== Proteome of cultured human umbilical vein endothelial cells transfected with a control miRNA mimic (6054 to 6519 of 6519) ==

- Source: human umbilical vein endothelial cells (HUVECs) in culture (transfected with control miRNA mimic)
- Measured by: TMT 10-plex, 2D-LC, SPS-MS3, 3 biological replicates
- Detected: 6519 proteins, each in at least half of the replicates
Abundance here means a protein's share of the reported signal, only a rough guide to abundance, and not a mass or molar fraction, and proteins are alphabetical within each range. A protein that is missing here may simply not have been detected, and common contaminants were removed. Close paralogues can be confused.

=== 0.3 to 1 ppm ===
- ABCC10
- ABHD4
- AGA
- AIFM2
- ALKBH4
- ALKBH5
- AMPH
- ANKIB1
- ANKRD49
- AP5M1
- APPBP2
- ARHGAP23
- ARHGAP4
- ARRB2
- ASB3
- ATF1
- ATG101
- ATP2A3
- ATP8B3
- ATRIP
- AURKB
- BCAM
- BRD8
- BRI3BP
- BUB1B
- C1GALT1
- CACHD1
- CASZ1
- CCDC117
- CCDC127
- CCDC97
- CCDC9B
- CCND1
- CDC20
- CELF2
- CENPB
- CENPE
- CEP350
- CEP68
- CFAP36
- CHAF1B
- CHD8
- CHEK2
- CHKA
- CIAO3
- CIB1
- CIT
- CIZ1
- CLCN4
- CLCN6
- CMIP
- CNTNAP3
- CPEB4
- CPLANE1
- CPTP
- CRTC3
- CSTF2T
- CYB5R4
- CYTH2
- CYTL1
- DDR2
- DDX28
- DDX49
- DDX59
- DEPDC5
- DHRS13
- DHX32
- DHX34
- DMXL1
- DMXL2
- DNAJB2
- DOK1
- DSP
- DVL3
- E2F4
- ECM1
- EDN1
- EFNB2
- EHBP1L1
- EIPR1
- ELL
- ENC1
- ENTPD7
- ERO1B
- EVA1B
- FAM111A
- FAM193A
- FAM53C
- FANCI
- FAT1
- FBXO17
- FBXO30
- FBXO42
- FCHSD1
- FEM1B
- FZD4
- GATA6
- GCFC2
- GDAP1
- GNPTG
- GPATCH1
- GPR143
- GRIN1
- GTF2H3
- GYPC
- H2BC1
- H3-3A
- HABP4
- HAX1
- HDDC2
- HELLS
- HGSNAT
- HHEX
- HID1
- HLA-E
- HMCES
- HOMEZ
- HRH1
- IFRD2
- IGFBP2
- INO80E
- IPO13
- ISCA1
- ITGB1BP1
- ITPR1
- IVNS1ABP
- JAG2
- JTB
- JUN
- KANK1
- KATNBL1
- KIF13A
- KIF1A
- KIFC1
- KLHL12
- KPTN
- L3MBTL3
- LAPTM4A
- LDB1
- LENG1
- LGALS9
- LONP2
- LRRC14
- LRRC8D
- LYRM2
- LYSMD3
- MAN2C1
- MAP3K11
- MAP7D2
- MAPK11
- MAPK12
- MARF1
- MED19
- MET
- METTL4
- MEX3D
- MIGA1
- MIPOL1
- MKLN1
- MLLT1
- MLYCD
- MON1B
- MRPL33
- MRPS18C
- MTHFR
- MYO19
- MYORG
- N4BP2
- NAA80
- NACAD
- NADK
- NAGPA
- NCOA3
- NCS1
- NDOR1
- NECTIN1
- NHSL2
- NOPCHAP1
- NRBF2
- NSMAF
- NSMCE2
- NUDT12
- OASL
- OSBPL6
- OTUB2
- P2RX4
- PAAT
- PABIR1
- PANX1
- PAXIP1
- PCNX3
- PDE6A
- PDGFRL
- PDZD8
- PEX1
- PHYH
- PIBF1
- PIP4P2
- PKN3
- PLTP
- PLXNA3
- POMP
- POP5
- POTEJ
- PPCDC
- PRAG1
- PRIM2
- PWWP2A
- R3HCC1
- R3HCC1L
- RACGAP1
- RAD9A
- RBMS3
- RBSN
- RIC1
- RICTOR
- RIPK3
- RNF11
- RNF167
- RNF185
- RPE
- SAMD1
- SBF2
- SCAPER
- SCHIP1
- SCRN2
- SEPTIN5
- SERINC1
- SGSM3
- SHE
- SIRT5
- SIX5
- SLC25A29
- SLC27A3
- SLC38A9
- SLC41A3
- SLC7A2
- SLCO2A1
- SMAP2
- SMCR8
- SNAPC4
- SNCB
- SNX16
- SOX30
- SP1
- SP4
- SPNS2
- SPP2
- SPRYD3
- STOML1
- STRBP
- SULF1
- SUZ12
- SWI5
- SYDE1
- SYNC
- SYT11
- TAB2
- TADA3
- TAF9
- TANGO2
- TAPT1
- TATDN3
- TBC1D8B
- TBPL1
- TDRD12
- TECPR2
- TENT4B
- THTPA
- TIMM29
- TLK2
- TMCO4
- TMCO6
- TMEM132A
- TMEM164
- TMEM259
- TMEM98
- TMSB15A
- TMT1A
- TNFRSF10C
- TNFRSF1A
- TNFRSF21
- TNFRSF25
- TPST1
- TRAF7
- TRMT13
- TRMT5
- TRMT61B
- TRPV2
- TSR3
- TTC13
- TTF1
- TTL
- TTLL5
- TUBGCP6
- UBALD1
- ULK3
- UNK
- UPRT
- UQCC1
- UQCC2
- USP11
- USP32
- USP33
- USP40
- VMP1
- WASF3
- WDCP
- WDR35
- WWC2
- YPEL5
- YY1
- ZBTB1
- ZDHHC6
- ZMIZ1
- ZMYM1
- ZNF316
- ZNF354C
- ZNF593
- ZNF644

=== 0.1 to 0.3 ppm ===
- ANGPT2
- AP1G2
- APEX2
- ARF1
- ATP11B
- BMP4
- C1QTNF5
- CCNT2
- CD40
- CDCA7L
- CENPF
- CENPU
- CEP95
- CITED2
- CYP4Z1
- DPF3
- DPH1
- E4F1
- EAPP
- EID1
- ERBB2
- FCSK
- FOXJ2
- FPGS
- GEN1
- GNAI1
- GPN2
- HAPLN1
- HAPLN3
- HEXD
- IFT172
- IFTAP
- IL10RB
- IMUP
- ISCA2
- JAG1
- LCORL
- LPIN1
- LRCH4
- LRRC45
- MANBA
- MAP3K6
- MED10
- MFSD5
- MLF2
- MRNIP
- MSANTD2
- MSL1
- MYO1G
- MZT2B
- NABP2
- NARF
- NECTIN3
- NEDD9
- NFKBIB
- NFX1
- NPRL2
- NRGN
- NXF2
- OCLN
- OPA3
- OPHN1
- OSBPL5
- PALD1
- PARS2
- PDCD2
- PDE6D
- PEX6
- PITPNM1
- PLCL1
- PNKD
- POLR3K
- POLRMT
- PPP1R13B
- PUS7L
- RAF1
- RB1CC1
- RBL1
- RECK
- REL
- RIC8B
- RNF115
- RPS6KA1
- SH3BP5L
- SHCBP1
- SIPA1L1
- SLC31A2
- STRIP2
- STX2
- SUFU
- TARBP2
- TBC1D9
- TBKBP1
- TBP
- TMEM219
- TMUB2
- TP63
- TPK1
- TTK
- TUBAL3
- TUBGCP4
- URGCP
- XPR1
- ZBTB38
- ZCCHC7
- ZFYVE27
- ZKSCAN8
- ZMYM3

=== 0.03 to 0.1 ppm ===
- APBA3
- ATG4C
- BRWD1
- CAND2
- CCNL2
- CEP170P1
- COQ3
- DMBT1
- FBXL15
- GAB2
- GTPBP6
- GUCY1A1
- IFIH1
- KCTD5
- KLHDC2
- LBH
- LMBRD2
- MAF1
- MAPKAP1
- METTL15
- MT1L
- NANP
- POLI
- PTPN18
- PXK
- REPS2
- RHBDF1
- RPP14
- SSR2
- STARD9
- TGS1
- TOM1L1
- TRAPPC13
- UBE2S
- WDR19
- ZDHHC18
- ZFAND5
- ZNF444